Title: Cpr67B, Cuticular protein 67B in Drosophila melanogaster

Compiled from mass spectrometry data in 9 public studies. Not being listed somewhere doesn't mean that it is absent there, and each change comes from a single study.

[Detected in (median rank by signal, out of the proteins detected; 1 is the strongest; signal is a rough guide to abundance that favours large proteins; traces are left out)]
• female reproductive tract	#140 of 1700 (1 study)
• head	#580 of 5300 (3 studies, 410 to 1100)
• whole body	#1000 of 4900 (2 studies, 950 to 1000)
• larva	#1100 of 5100 (2 studies, 530 to 1800)
• prepupa	#3600 of 6900 (1 study)

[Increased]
• whole third instar Drosophila melanogaster larvae | POLγ exonuclease-deficient mtDNA mutator vs tamas wild-type control | 3.3x (n=4)
• whole Drosophila melanogaster flies | germ-free vs conventionally reared | 6.8x (n=3)

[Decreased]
• indirect flight muscles of adult Drosophila melanogaster | salm knockdown vs wild type | 2.5x (n=2)

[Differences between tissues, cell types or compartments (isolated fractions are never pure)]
• Drosophila melanogaster | jump muscle vs flight muscle | 1.9x lower (n=2)